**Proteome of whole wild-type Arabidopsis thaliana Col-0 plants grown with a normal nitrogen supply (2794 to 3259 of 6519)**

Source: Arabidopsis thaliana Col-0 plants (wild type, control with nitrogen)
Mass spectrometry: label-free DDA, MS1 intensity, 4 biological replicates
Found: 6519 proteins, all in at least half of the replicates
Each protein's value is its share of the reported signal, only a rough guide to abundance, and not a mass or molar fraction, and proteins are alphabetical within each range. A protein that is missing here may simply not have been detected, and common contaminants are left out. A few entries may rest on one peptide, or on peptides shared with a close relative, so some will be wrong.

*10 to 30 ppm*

| gene | protein name |
| --- | --- |
| 4CLL8 | 4-coumarate--CoA ligase-like 8 |
| AAO3 | Abscisic-aldehyde oxidase |
| ABCC14 | ABC transporter C family member 14 |
| ACA11 | Putative calcium-transporting ATPase 11, plasma membrane-type |
| ACH2 | Acyl-CoA hydrolase 2 |
| ADF4 | Actin-depolymerizing factor 4 |
| ADK | Adenylate kinase 1, chloroplastic |
| ADT5 | Arogenate dehydratase 5, chloroplastic |
| AHA3 | ATPase 3, plasma membrane-type |
| AHP2 | Histidine-containing phosphotransfer protein 2 |
| AKR4C11 | Aldo-keto reductase family 4 member C11 |
| ANN3 | Annexin D3 |
| APF2 | Aspartyl protease family protein 2 |
| APS3 | ATP-sulfurylase 3, chloroplastic |
| ARF3 | ADP-ribosylation factor 3 |
| ARGAH1 | Arginase 1, mitochondrial |
| ASP4 | Aspartate aminotransferase, cytoplasmic isozyme 2 |
| At1g02816 | Uncharacterized protein |
| At1g03350 | BSD domain-containing protein |
| At1g04190 | tetratricopeptide repeat 3 |
| At1g06650 | 1-aminocyclopropane-1-carboxylate oxidase homolog 3 |
| At1g07440 | Tropinone reductase homolog At1g07440 |
| At1g07830 | Large ribosomal subunit protein uL29m |
| At1g08370 | mRNA-decapping enzyme-like protein |
| At1g11930 | Pyridoxal phosphate homeostasis protein |
| At1g14310 | F14L17.7 protein |
| At1g18980 | Germin-like protein subfamily T member 2 |
| AT1G19740.1 | Lon domain-containing protein 1 |
| At1g21350 | At1g21350 |
| At1g21630 | Arabidopsis thaliana EH domain containing protein 2 |
| At1g21680 | DPP6 N-terminal domain-like protein |
| At1g22330 | RRM domain-containing protein |
| At1g22660 | Polynucleotide adenylyltransferase family protein |
| At1g23750 | F5O8.30 protein |
| At1g26520 | CobW C-terminal domain-containing protein |
| At1g29040 | 50S ribosomal protein L34 |
| At1g30470 | SIT4 phosphatase-associated family protein |
| At1g30760 | Monolignol oxidoreductase AtBBE-like 13 |
| At1g30910 | MOSC domain-containing protein |
| At1g31160 | HISTIDINE TRIAD NUCLEOTIDE-BINDING 2 |
| At1g36730 | Probable eukaryotic translation initiation factor 5-1 |
| At1g42480 | TLR4 regulator/MIR-interacting MSAP protein |
| At1g44820 | At1g44820 |
| At1g50770 | Aminotransferase-like, plant mobile domain family protein |
| At1g51560 | CREG-like beta-barrel domain-containing protein |
| At1g51730 | Ubiquitin-conjugating enzyme family protein |
| At1g53645 | Uncharacterized protein At1g53645 |
| At1g60080 | Ribosomal RNA-processing protein 43 |
| At1g60990 | Putative transferase At1g60990, chloroplastic |
| At1g63290 | Ribulose-phosphate 3-epimerase |
| At1g63350 | Putative disease resistance protein At1g63350 |
| At1g64880 | S5 DRBM domain-containing protein |
| At1g65010 | Putative WEB family protein At1g65010, chloroplastic |
| At1g65270 | ER membrane protein complex subunit 10 |
| At1g68300 | (thale cress) hypothetical protein |
| At1g72340 | Translation initiation factor eIF2B subunit alpha |
| At1g73180 | Eukaryotic translation initiation factor 2A |
| At1g76760 | Thioredoxin Y1, chloroplastic |
| At1g77122 | At1g77122 |
| At1g78040 | Pollen Ole e 1 allergen and extensin family protein |
| At1g79010 | NADH dehydrogenase [ubiquinone] iron-sulfur protein 8-A, mitochondrial |
| At2g01190 | PIGMENT DEFECTIVE 331 |
| At2g02400 | NAD(P)-binding Rossmann-fold superfamily protein |
| At2g03420 | Uncharacterized protein At2g03420 |
| At2g04690 | Pyridoxamine 5'-phosphate oxidase family protein |
| At2g15860 | DUF7798 domain-containing protein |
| At2g18360 | Alpha/beta-Hydrolases superfamily protein |
| At2g18990 | Thioredoxin domain-containing protein 9 homolog |
| At2g20020 | CRS2-associated factor 1, chloroplastic |
| At2g20060 | Large ribosomal subunit protein uL4m |
| At2g20930 | AT2G20930 protein |
| At2g21440 | Expressed protein |
| At2g22230 | 3-hydroxyacyl-[acyl-carrier-protein] dehydratase |
| At2g30840 | Fe2OG dioxygenase domain-containing protein |
| At2g32850 | non-specific serine/threonine protein kinase |
| AT2G34430.1 | light-harvesting chlorophyll-protein complex II subunit B1, LIGHT-HARVESTING CHLOROPHYLL-PROTEIN COMPLEX II SUBUNIT B1 |
| At2g34560 | conserved in ciliated species and in the land plants 1 |
| At2g35820 | Uncharacterized protein At2g35820 |
| At2g36145 | Expressed protein |
| At2g38710 | Uncharacterized protein At2g38710 |
| At2g41380 | (thale cress) hypothetical protein |
| At2g43780 | At2g43780/F18O19.11 |
| At2g44790 | Uclacyanin-2 |
| AT2G47960.1 |  |
| At3g01590 | glucose-6-phosphate 1-epimerase |
| At3g01850 | Ribulose-phosphate 3-epimerase |
| At3g02740 | Peptidase A1 domain-containing protein |
| At3g03060 | ATPase family AAA Domain-containing protein 3A1, SHOT1 Binding ATPase 1 |
| At3g03320 | ASCH domain-containing protein |
| At3g04780 | PITH domain-containing protein At3g04780 |
| AT3G05000.1 |  |
| At3g05600 | Epoxide hydrolase 1 |
| At3g07030 | Alba DNA/RNA-binding protein |
| At3g07300 | Translation initiation factor eIF2B subunit beta |
| At3g09250 | Nuclear transport factor 2 (NTF2) family protein |
| At3g09890 | (thale cress) hypothetical protein |
| At3g10405 | At3g10405 |
| At3g13800 | At3g13800 |
| AT3G14610.1 | cytochrome P450, family 72, subfamily A, polypeptide 7 |
| At3g15180 | ARM repeat superfamily protein |
| At3g15810 | Protein LURP-one-related 12 |
| At3g16230 | AT3G16230 protein |
| At3g17900 | TRAPP-interacting plant protein |
| At3g18240 | Small ribosomal subunit protein mS35 mitochondrial conserved domain-containing protein |
| At3g18940 | Uncharacterized protein At3g18940 |
| At3g20940 | cytochrome P450, family 705, subfamily A, polypeptide 30 |
| At3g21360 | Clavaminate synthase-like protein At3g21360 |
| AT3G23640.3 | heteroglycan glucosidase 1 |
| AT3G23760.1 | Transferring glycosyl group transferase |
| At3g27570 | AT3g27570/MMJ24_12 |
| At3g44620 | acid phosphatase |
| At3g47560 | Alpha/beta-Hydrolases superfamily protein |
| At3g48470 | EMBRYO DEFECTIVE 2423 |
| At3g50270 | HXXXD-type acyl-transferase family protein |
| At3g51140 | DnaJ (DUF3353) |
| At3g55240 | Uncharacterized protein At3g55240 |
| At3g55430 | glucan endo-1,3-beta-D-glucosidase |
| At3g58180 | Deoxyhypusine hydroxylase |
| AT3G59820.2 | leucine zipper-EF-hand-containing transmembrane protein 1 |
| At3g60440 | Phosphoglycerate mutase family protein |
| AT3G61990.1 | O-MTase family 3 protein |
| At3g63000 | NPL4-like protein 1 |
| AT3G63160.1 | outer envelope protein 7.2, outer envelope protein 6 |
| At4g01400 | Pentatricopeptide repeat-containing protein At4g01400, mitochondrial |
| At4g01897 | At4g01897 |
| AT4G02850.1 | D-amino acid racemase1 |
| At4g05400 | At4g05400 |
| At4g06599 | Ubiquitin-like domain-containing CTD phosphatase |
| At4g11175 | Translation initiation factor IF-1, chloroplastic |
| AT4G14060.1 |  |
| At4g15610 | CASP-like protein 1D1 |
| At4g15640 | Adenylyl cyclase |
| At4g18930 | Cyclic phosphodiesterase |
| At4g20840 | Berberine bridge enzyme-like 21 |
| At4g22000 | (thale cress) hypothetical protein |
| At4g24130 | (thale cress) hypothetical protein |
| At4g24270 | EMBRYO DEFECTIVE 140 |
| At4g26220 | Probable caffeoyl-CoA O-methyltransferase At4g26220 |
| At4g26370 | Antitermination NusB domain-containing protein |
| At4g28410 | Root System Architecture 1 |
| At4g29270 | Acid phosphatase |
| At4g29700 | Uncharacterized protein |
| AT4G30480.2 | tetratricopeptide repeat 1 |
| At4g31340 | Uncharacterized protein At4g31340 |
| At4g31810 | Small ribosomal subunit protein mS47 |
| At4g32050 | Neurochondrin family protein |
| At4g32930 | Uncharacterized protein |
| At4g33120 | Uncharacterized protein |
| At4g33540 | Metallo-beta-lactamase family protein |
| At4g34215 | Probable carbohydrate esterase At4g34215 |
| AT4G38350.2 | Niemann-Pick disease type C1-2 |
| At4g38370 | Phosphoglycerate mutase family protein |
| At4g38890 | tRNA-dihydrouridine(47) synthase [NAD(P)(+)]-like |
| At5g01750 | Protein LURP-one-related 15 |
| At5g02280 | Trafficking protein particle complex subunit |
| At5g08100 | Isoaspartyl peptidase/L-asparaginase 1 |
| At5g08650 | Translation factor GUF1 homolog, chloroplastic |
| At5g12410 | THUMP domain-containing protein |
| At5g12940 | Leucine-rich repeat-containing N-terminal plant-type domain-containing protein |
| At5g14710 | (thale cress) hypothetical protein |
| At5g15270 | RNA-binding KH domain-containing protein |
| At5g15320 | ATP synthase E chain |
| At5g16040 | At5g16040 |
| At5g18230 | Uncharacterized protein At5g18230 |
| At5g18400 | Anamorsin homolog |
| At5g18420 | CCR4-NOT transcription complex subunit 11 |
| At5g19140 | (thale cress) hypothetical protein |
| At5g19150 | ATP-dependent (S)-NAD(P)H-hydrate dehydratase |
| At5g19230 | Uncharacterized GPI-anchored protein At5g19230 |
| At5g19485 | Translation initiation factor eIF2B subunit gamma |
| At5g22480 | Zinc finger ZPR1-type domain-containing protein |
| At5g23110 | Uncharacterized protein At5g23110 |
| At5g25070 | Neurofilament light protein |
| At5g25940 | Nodulin-like protein |
| At5g28740 | Uncharacterized protein |
| At5g35170 | Adenylate kinase 5, chloroplastic |
| At5g38660 | ACCLIMATION OF PHOTOSYNTHESIS TO ENVIRONMENT |
| At5g39590 | oxidation resistance 5 |
| At5g41770 | Crooked neck protein, putative / cell cycle protein |
| AT5G42150.1 |  |
| At5g42570 | Endoplasmic reticulum transmembrane protein |
| At5g42770 | (thale cress) hypothetical protein |
| At5g44380 | Berberine bridge enzyme-like 24 |
| At5g44730 | (thale cress) hypothetical protein |
| At5g46620 | (thale cress) hypothetical protein |
| At5g47840 | Adenylate kinase 2, chloroplastic |
| At5g48680 | At5g48680 |
| At5g50680 | SUMO activating enzyme 1B, ARABIDOPSIS THALIANA SUMO ACTIVATING ENZYME 1B |
| At5g52190 | At5g52190 |
| At5g52970 | Thylakoid lumenal 15.0 kDa protein 2, chloroplastic |
| At5g53070 | Large ribosomal subunit protein bL9c |
| At5g53620 | DUF7725 domain-containing protein |
| At5g55610 | Isopentenyl-diphosphate delta-isomerase |
| At5g58030 | Trafficking protein particle complex subunit |
| At5g58090 | Glucan endo-1,3-beta-glucosidase 6 |
| At5g58110 | AT5g58110/k21l19_90 |
| At5g58410 | E3 ubiquitin-protein ligase listerin |
| AT5G62350.1 |  |
| At5g65950 | Response to Oligogalacturonide-2 |
| At5g67150 | HXXXD-type acyl-transferase family protein |
| ATAB2 | Protein TAB2 homolog, chloroplastic |
| ATR1 | NADPH--cytochrome P450 reductase 1 |
| ATR2 | NADPH--cytochrome P450 reductase 2 |
| ATS3A | Embryo-specific protein ATS3A |
| ATXR2 | Histone-lysine N-methyltransferase ATXR2 |
| B''ALPHA | Serine/threonine protein phosphatase 2A regulatory subunit B''alpha |
| BCB | Blue copper protein |
| BCHC2 | BEACH domain-containing protein C2 |
| BGAL4 | Beta-galactosidase 4 |
| BGAL6 | Beta-galactosidase 6 |
| BGAL9 | Beta-galactosidase 9 |
| BGLU18 | Beta-D-glucopyranosyl abscisate beta-glucosidase |
| BGLU25 | Probable inactive beta-glucosidase 25 |
| BIG2 | Brefeldin A-inhibited guanine nucleotide-exchange protein 2 |
| BRIX1-2 | Ribosome biogenesis protein BRX1 homolog 2 |
| CARK1 | Receptor-like cytoplasmic kinase 1 |
| CBSCBS2 | SNF1-related protein kinase regulatory subunit gamma-1-like |
| CBSX2 | CBS domain-containing protein CBSX2, chloroplastic |
| CDI | Protein CDI |
| CFIS2 | Pre-mRNA cleavage factor Im 25 kDa subunit 2 |
| CHI3 | Probable chalcone--flavanone isomerase 3 |
| CHX17 | Cation/H(+) antiporter 17 |
| CJD1 | Protein CHLOROPLAST J-LIKE DOMAIN 1, chloroplastic |
| CKA4 | Casein kinase II subunit alpha-4, chloroplastic |
| CKL3 | Casein kinase 1-like protein 3 |
| CLASP | CLIP-associated protein |
| CLC-A | Chloride channel protein CLC-a |
| CLPF | Clp protease adapter protein ClpF, chloroplastic |
| CLPX1 | CLP protease regulatory subunit CLPX1, mitochondrial |
| COI1 | Coronatine-insensitive protein 1 |
| COPT5 | Copper transporter 5 |
| CPK21 | Calcium-dependent protein kinase 21 |
| CPP1 | Protein CHAPERONE-LIKE PROTEIN OF POR1, chloroplastic |
| CPSF160 | Cleavage and polyadenylation specificity factor subunit 1 |
| CRY1 | Cryptochrome-1 |
| CSP3 | Cold shock domain-containing protein 3 |
| CTPA2 | Carboxyl-terminal-processing peptidase 2, chloroplastic |
| CUL3A | Cullin-3A |
| CXE4 | Probable carboxylesterase 4, mitochondrial |
| CYC1-2 | Cytochrome c1 2, heme protein, mitochondrial |
| CYP18-2 | Peptidyl-prolyl cis-trans isomerase CYP18-2 |
| CYP51G1 | Sterol 14-demethylase |
| CYP716A2 | Cytochrome P450 716A2 |
| CYP71A16 | Cytochrome P450 71A16 |
| CYP71B26 | Cytochrome P450 71B26 |
| DBP | Remorin |
| DCI1 | Delta(3,5)-Delta(2,4)-dienoyl-CoA isomerase, peroxisomal |
| DCP5 | Protein decapping 5 |
| DDB1B | DNA damage-binding protein 1b |
| DHNAT1 | 1,4-dihydroxy-2-naphthoyl-CoA thioesterase 1 |
| DHS | Deoxyhypusine synthase |
| DRP2B | Dynamin-2B |
| DRT101 | Phosphoacetylglucosamine mutase |
| DVR | Divinyl chlorophyllide a 8-vinyl-reductase, chloroplastic |
| ECH | Golgi apparatus membrane protein-like protein ECHIDNA |
| ECI3 | Enoyl-CoA delta isomerase 3 |
| ELP2 | Elongator complex protein 2 |
| EMB2731 | ER membrane protein complex subunit 8/9 homolog |
| EML | Embryogenesis-like protein |
| ERD15 | Protein EARLY RESPONSIVE TO DEHYDRATION 15 |
| ETFB | Electron transfer flavoprotein subunit beta, mitochondrial |
| EXPA1 | Expansin-A1 |
| FATA2 | Oleoyl-acyl carrier protein thioesterase 2, chloroplastic |
| FD1 | Ferredoxin-1, chloroplastic |
| FD2 | Ferredoxin-2, chloroplastic |
| FDC2 | Ferredoxin C 2, chloroplastic |
| FDH | 3-ketoacyl-CoA synthase 10 |
| FKBP16-1 | Peptidyl-prolyl cis-trans isomerase FKBP16-1, chloroplastic |
| FYPP1 | Phytochrome-associated serine/threonine-protein phosphatase 1 |
| GASA1 | Gibberellin-regulated protein 1 |
| GB1 | Guanine nucleotide-binding protein subunit beta |
| GFA2 | Chaperone protein dnaJ GFA2, mitochondrial |
| GGCT2;3 | Gamma-glutamylcyclotransferase 2-3 |
| GGP3 | Gamma-glutamyl peptidase 3 |
| GLL22 | GDSL esterase/lipase 22 |
| GSNAP | Gamma-soluble NSF attachment protein |
| GSTU22 | Glutathione S-transferase U22 |
| HCF101 | Fe-S cluster assembly factor HCF101, chloroplastic |
| HCF173 | Protein HIGH CHLOROPHYLL FLUORESCENCE PHENOTYPE 173, chloroplastic |
| HDT4 | Histone deacetylase HDT4 |
| HEN2 | DExH-box ATP-dependent RNA helicase DExH10 |
| HGO | Homogentisate 1,2-dioxygenase |
| HIR1 | Hypersensitive-induced response protein 1 |
| HMGB3 | High mobility group B protein 3 |
| HMGB5 | High mobility group B protein 5 |
| HNL | Alpha-hydroxynitrile lyase |
| HPCA1 | Leucine-rich repeat receptor protein kinase HPCA1 |
| IBR3 | Probable acyl-CoA dehydrogenase IBR3 |
| ICDH | Peroxisomal isocitrate dehydrogenase [NADP] |
| IJ | Protein Iojap, chloroplastic |
| ILR1 | IAA-amino acid hydrolase ILR1 |
| IMPA6 | Importin subunit alpha-6 |
| IPK2b | Inositol polyphosphate multikinase beta |
| IPS1 | Inositol-3-phosphate synthase isozyme 1 |
| IPUT1 | Inositol phosphorylceramide glucuronosyltransferase 1 |
| JAL33 | Jacalin-related lectin 33 |
| KAT1 | 3-ketoacyl-CoA thiolase 1, peroxisomal |
| LACS1 | Long chain acyl-CoA synthetase 1 |
| LCB1 | Long chain base biosynthesis protein 1 |
| LCMT1 | Leucine carboxyl methyltransferase 1 homolog |
| LIGB | Extradiol ring-cleavage dioxygenase |
| LIL3.1 | Light-harvesting complex-like protein 3 isotype 1, chloroplastic |
| LIL3.2 | Light-harvesting complex-like protein 3 isotype 2, chloroplastic |
| LIP2 | Octanoyltransferase LIP2, mitochondrial |
| LRK10L-1.4 | LEAF RUST 10 DISEASE-RESISTANCE LOCUS RECEPTOR-LIKE PROTEIN KINASE-like 1.4 |
| LSF1 | Phosphoglucan phosphatase LSF1, chloroplastic |
| LSM8 | Sm-like protein LSM8 |
| LYK3 | LysM domain receptor-like kinase 3 |
| MCTP6 | Multiple C2 domain and transmembrane region protein 6 |
| MDAR4 | Monodehydroascorbate reductase 4, peroxisomal |
| MDC12.19 | Protein GET4 |
| MENB | 1,4-dihydroxy-2-naphthoyl-CoA synthase, peroxisomal |
| MES1 | Methylesterase 1 |
| MIC10 | MICOS complex subunit MIC10 |
| MOCS2 | Molybdopterin synthase catalytic subunit |
| MOS4 | Pre-mRNA-splicing factor SPF27 homolog |
| MRL1 | Pentatricopeptide repeat-containing protein MRL1, chloroplastic |
| MS3 | 5-methyltetrahydropteroyltriglutamate--homocysteine methyltransferase 3, chloroplastic |
| MSR2 | Protein MANNAN SYNTHESIS-RELATED 2 |
| MSRB5 | Peptide methionine sulfoxide reductase B5 |
| NAGLU | Alpha-N-acetylglucosaminidase |
| ND2 | NADH-ubiquinone oxidoreductase chain 2 |
| NDB2 | External alternative NAD(P)H-ubiquinone oxidoreductase B2, mitochondrial |
| NFYC9 | Nuclear transcription factor Y subunit C-9 |
| NIFU1 | NifU-like protein 1, chloroplastic |
| NIFU2 | NifU-like protein 2, chloroplastic |
| NIFU5 | NifU-like protein 5, mitochondrial |
| NOB1 | RNA-binding NOB1-like protein |
| NOP5-1 | Probable nucleolar protein 5-1 |
| NRP2 | NAP1-related protein 2 |
| NRPB2 | DNA-directed RNA polymerase II subunit 2 |
| NUDT16 | Nudix hydrolase 16, mitochondrial |
| OEP64 | Outer envelope protein 64, chloroplastic |
| ORP3B | Oxysterol-binding protein-related protein 3B |
| ORRM2 | Organelle RRM domain-containing protein 2, mitochondrial |
| ORRM6 | Organelle RRM domain-containing protein 6, chloroplastic |
| OST1B | Dolichyl-diphosphooligosaccharide--protein glycosyltransferase subunit 1B |
| OST3B | Probable dolichyl-diphosphooligosaccharide--protein glycosyltransferase subunit 3B |
| OTU5 | OVARIAN TUMOR DOMAIN-containing deubiquitinating enzyme 5 |
| P4H2 | Prolyl 4-hydroxylase 2 |
| PABN1 | Polyadenylate-binding protein 1 |
| PAC | Protein PALE CRESS, chloroplastic |
| PAO5 | Probable polyamine oxidase 5 |
| PAP12 | Fe(3+)-Zn(2+) purple acid phosphatase 12 |
| PAP4 | Purple acid phosphatase 4 |
| PAP9 | Probable plastid-lipid-associated protein 9, chloroplastic |
| PAS2 | Very-long-chain (3R)-3-hydroxyacyl-CoA dehydratase PASTICCINO 2 |
| PBE2 | Proteasome subunit beta type-5-B |
| PCBER1 | Phenylcoumaran benzylic ether reductase 1 |
| PCNA2 | Proliferating cell nuclear antigen 2 |
| PDCB1 | PLASMODESMATA CALLOSE-BINDING PROTEIN 1 |
| PDIL5-2 | Protein disulfide-isomerase 5-2 |
| PER31 | Peroxidase 31 |
| PER33 | Peroxidase 33 |
| PER51 | Peroxidase 51 |
| PETJ | Cytochrome c6, chloroplastic |
| PEX5 | Peroxisome biogenesis protein 5 |
| PFD3 | Prefoldin subunit 3 |
| PFD4 | Prefoldin subunit 4 |
| PFK4 | ATP-dependent 6-phosphofructokinase 4, chloroplastic |
| PGDH2 | D-3-phosphoglycerate dehydrogenase 2, chloroplastic |
| PGM | Phosphoglycerate mutase-like protein |
| PHYB | Phytochrome B |
| PIP1.4 | Probable aquaporin PIP1-4 |
| PIP2-3 | Aquaporin PIP2-3 |
| PLC2 | Phosphoinositide phospholipase C 2 |
| PLP1 | Patatin-like protein 1 |
| PMI1 | Protein PLASTID MOVEMENT IMPAIRED 1 |
| PNG1 | Peptide-N(4)-(N-acetyl-beta-glucosaminyl)asparagine amidase |
| PNM1 | Small ribosomal subunit protein mL104 (rPPR9) |
| PORC | Protochlorophyllide reductase C, chloroplastic |
| PP2AB2 | Serine/threonine protein phosphatase 2A 55 kDa regulatory subunit B beta isoform |
| PPD2 | PsbP domain-containing protein 2, chloroplastic |
| PPT1 | Phosphoenolpyruvate/phosphate translocator 1, chloroplastic |
| PRA1B1 | PRA1 family protein B1 |
| PRL1 | Protein pleiotropic regulatory locus 1 |
| PRMT14 | Probable histone-arginine methyltransferase 1.4 |
| PRORP1 | Proteinaceous RNase P 1, chloroplastic/mitochondrial |
| PSRP6 | Large ribosomal subunit protein cL38 |
| PTAC12 | Protein PLASTID TRANSCRIPTIONALLY ACTIVE 12, chloroplastic |
| PUX1 | Plant UBX domain-containing protein 1 |
| PUX2 | Plant UBX domain-containing protein 2 |
| PUX8 | Plant UBX domain-containing protein 8 |
| QCR6-1 | Cytochrome b-c1 complex subunit 6-1, mitochondrial |
| QQT2 | GPN-loop GTPase QQT2 |
| RABG3A | Ras-related protein RABG3a |
| RBG3 | Glycine-rich RNA-binding protein 3, mitochondrial |
| RBG5 | Glycine-rich RNA-binding protein 5, mitochondrial |
| RBP47B | Polyadenylate-binding protein RBP47B |
| RCE1 | NEDD8-conjugating enzyme Ubc12 |
| REC3 | Protein REDUCED CHLOROPLAST COVERAGE 3 |
| RH20 | DEAD-box ATP-dependent RNA helicase 20 |
| RH51 | DEAD-box ATP-dependent RNA helicase 51 |
| RHM3 | Trifunctional UDP-glucose 4,6-dehydratase/UDP-4-keto-6-deoxy-D-glucose 3,5-epimerase/UDP-4-keto-L-rhamnose-reductase RHM3 |
| RHON1 | Rho-N domain-containing protein 1, chloroplastic |
| ROSY1 | MD-2-related lipid-recognition protein ROSY1 |
| RPA2A | Replication protein A 32 kDa subunit A |
| RPS9M | Small ribosomal subunit protein uS9m |
| RS41 | Serine/arginine-rich splicing factor RS41 |
| RZ1A | Glycine-rich RNA-binding protein RZ1A |
| SAE2 | SUMO-activating enzyme subunit 2 |
| SAG21 | Protein SENESCENCE-ASSOCIATED GENE 21, mitochondrial |
| SAR1A | Small COPII coat GTPase SAR1A |
| SBE2.1 | 1,4-alpha-glucan-branching enzyme 2-1, chloroplastic/amyloplastic |
| SCAMP3 | Secretory carrier-associated membrane protein 3 |
| SCPL34 | Serine carboxypeptidase-like 34 |
| SCPL35 | Serine carboxypeptidase-like 35 |
| SDH7B | Succinate dehydrogenase subunit 7B, mitochondrial |
| SDHAF2 | Succinate dehydrogenase assembly factor 2, mitochondrial |
| SDP6 | Glycerol-3-phosphate dehydrogenase SDP6, mitochondrial |
| SEC23A | Protein transport protein SEC23 A |
| SEC23D | Protein transport protein SEC23 D |
| SEC23E | Protein transport protein SEC23 E |
| SEC3A | Exocyst complex component SEC3A |
| SEC8 | Exocyst complex component SEC8 |
| SIRB | Sirohydrochlorin ferrochelatase, chloroplastic |
| SOT8 | Cytosolic sulfotransferase 8 |
| SPP3B | Probable sucrose-phosphatase 3b |
| SPS3 | Solanesyl diphosphate synthase 3, chloroplastic/mitochondrial |
| SPT16 | FACT complex subunit SPT16 |
| SPT6 | Transcription elongation factor SPT6 homolog |
| SRF6 | Protein STRUBBELIG-RECEPTOR FAMILY 6 |
| SSL10 | Protein STRICTOSIDINE SYNTHASE-LIKE 10 |
| SVR1 | Putative ribosomal large subunit pseudouridine synthase SVR1, chloroplastic |
| SYP132 | Syntaxin-132 |
| TDX | TPR repeat-containing thioredoxin TDX |
| TENA_E | Bifunctional TENA-E protein |
| TIC20-II | Protein TIC 20-II, chloroplastic |
| TIM22-2 | Chloroplastic import inner membrane translocase subunit TIM22-2 |
| TIM50 | Mitochondrial import inner membrane translocase subunit TIM50 |
| TIP41L | TIP41-like protein |
| TMN9 | Transmembrane 9 superfamily member 9 |
| TOM20-3 | Mitochondrial import receptor subunit TOM20-3 |
| TOM5 | Mitochondrial import receptor subunit TOM5 homolog |
| TOM9-2 | Mitochondrial import receptor subunit TOM9-2 |
| TPK1 | Thiamine pyrophosphokinase 1 |
| TPLATE | Protein TPLATE |
| TRM112A | Multifunctional methyltransferase subunit TRM112 homolog A |
| TRX4 | Thioredoxin H4 |
| TSB2 | Tryptophan synthase beta chain 2, chloroplastic |
| TSO2 | Ribonucleoside-diphosphate reductase small chain C |
| TTL | Uric acid degradation bifunctional protein TTL |
| TUBG2 | Tubulin gamma-2 chain |
| U1A | U1 small nuclear ribonucleoprotein A |
| U2AF35A | Splicing factor U2af small subunit A |
| UBA2A | UBP1-associated protein 2A |
| UBC1 | Ubiquitin-conjugating enzyme E2 1 |
| UBC27 | Ubiquitin-conjugating enzyme E2 27 |
| UBL5 | Ubiquitin-like protein 5 |
| UGT73B2 | UDP-glucosyl transferase 73B2 |
| UGT73C5 | UDP-glycosyltransferase 73C5 |
| UGT78D2 | Flavonol 3-O-glucosyltransferase |
| UGT79B2 | UDP-glycosyltransferase 79B2 |
| UKL3 | Uridine kinase-like protein 3 |
| UMK1 | Probable UMP-CMP kinase 1 |
| UPL1 | E3 ubiquitin-protein ligase UPL1 |
| UPL3 | E3 ubiquitin-protein ligase UPL3 |
| URH1 | Uridine nucleosidase 1 |
| UROS | Uroporphyrinogen-III synthase, chloroplastic |
| VAMP721 | Vesicle-associated membrane protein 721 |
| VDE1 | Violaxanthin de-epoxidase, chloroplastic |
| VOZ2 | Transcription factor VOZ2 |
| VPS51 | Vacuolar protein sorting-associated protein 51 homolog |
| XI-2 | Myosin-6 |
| XI-K | Myosin-17 |
| YLMG1-1 | YlmG homolog protein 1-1, chloroplastic |